**Inactive ubiquitin thioesterase FAM105A (OTULINL), Sus scrofa**

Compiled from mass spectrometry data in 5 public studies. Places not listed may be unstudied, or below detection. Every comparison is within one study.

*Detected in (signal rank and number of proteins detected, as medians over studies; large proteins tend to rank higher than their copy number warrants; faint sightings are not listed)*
cecum: #1800 of 3500 (1 study)
distal colon: #2100 of 3200 (1 study)
proximal colon: #2300 of 3500 (1 study)
lung: #3000 of 6100 (1 study)
lung: #3000 of 4600 (1 study)
pancreas: #4200 of 6900 (1 study)
pancreatic ductal organoids: #5100 of 8300 (1 study)